TG 16:0_16:0_17:1

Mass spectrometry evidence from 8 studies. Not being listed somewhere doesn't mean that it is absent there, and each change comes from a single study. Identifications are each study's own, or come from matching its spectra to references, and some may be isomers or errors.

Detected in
- blood plasma (Homo sapiens) | 2 studies
- superior frontal grey matter (Homo sapiens) | 1 study
- superior frontal white matter (Homo sapiens) | 1 study
- superior parietal grey matter (Homo sapiens) | 1 study
- superior parietal white matter (Homo sapiens) | 1 study
- A375 cells (Homo sapiens) | 1 study
- MIA PaCa-2 cells (Homo sapiens) | 1 study
- white adipose tissue (Homo sapiens) | 1 study
- lung (Mus musculus) | 1 study
- lung (Mus musculus with Mycobacterium tuberculosis) | 1 study
- mPDAC1 cells (Mus musculus) | 1 study
- pancreatic cancer cells (Mus musculus) | 1 study

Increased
- blood plasma of adult human donors | Alport syndrome vs healthy control | 1.7× (n=20)
- blood plasma of adult human donors | diabetic kidney disease vs healthy control | 1.9× (n=15)

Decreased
- KrasG12D; Trp53-null mouse pancreatic ductal adenocarcinoma cells (mPDAC1) cultured in RPMI-1640 | lipid-depleted vs lipid-replete serum, in RPMI | 2.8× (n=3)
- KrasG12D; Trp53-null mouse pancreatic ductal adenocarcinoma cells (mPDAC1) cultured in TIFM | lipid-depleted vs lipid-replete serum, in TIFM | 3.5× (n=3)
- KrasG12D; Trp53-null mouse pancreatic ductal adenocarcinoma cells (mPDAC1) cultured in TIFM supplemented with 1.149 mM arginine | lipid-depleted vs lipid-replete serum, in TIFM + arginine | 2.1× (n=3)